## Sodium leak channel NALCN (NALCN) in Homo sapiens [Q8IZF0]

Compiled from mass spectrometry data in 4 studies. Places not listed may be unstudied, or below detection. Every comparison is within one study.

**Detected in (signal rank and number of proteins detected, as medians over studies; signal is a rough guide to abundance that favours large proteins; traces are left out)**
* OVCAR-8 cells	#940 of 6600 (1 study)
* heart left ventricle	#1300 of 2500 (1 study)

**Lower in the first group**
* human induced pluripotent stem cells 201B7 vs human dermal fibroblasts HDF1388 in culture; iPSC 201B7 vs parental dermal fibroblasts: quantified only in Fibroblasts (n=3)

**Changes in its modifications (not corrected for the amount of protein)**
* S1596 phosphorylation (Q8IZF0): human retinal pigment epithelial cells; okadaic acid vs untreated: 1.3-fold lower (n=3)